Title: Leishmania infantum LINF_360069000 Haloacid dehalogenase-like hydrolase - putative

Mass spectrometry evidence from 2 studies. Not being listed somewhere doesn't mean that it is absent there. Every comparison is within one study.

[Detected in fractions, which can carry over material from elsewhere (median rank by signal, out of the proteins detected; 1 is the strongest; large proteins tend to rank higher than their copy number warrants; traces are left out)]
- metacyclic promastigotes, flagella (Leishmania amazonensis with Leishmania mexicana with Leishmania infantum): rank 1300 of 9100 (1 study)

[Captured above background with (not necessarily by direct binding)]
- EIF4G3-HA pull-down vs untagged control, 24 h culture — anti-HA pull-downs from cytoplasmic extracts of Leishmania infantum promastigotes — quantified only in EIF4G3 24 h (n=2)
- EIF4G4-HA pull-down vs untagged control, 24 h culture — anti-HA pull-downs from cytoplasmic extracts of Leishmania infantum promastigotes — quantified only in EIF4G4 24 h (n=2)
- EIF4G4-HA pull-down vs untagged control, 48 h culture — anti-HA pull-downs from cytoplasmic extracts of Leishmania infantum promastigotes — quantified only in EIF4G4 48 h (n=3)
- EIF4G3-HA pull-down vs untagged control, 96 h culture — anti-HA pull-downs from cytoplasmic extracts of Leishmania infantum promastigotes — quantified only in EIF4G3 96 h (n=3)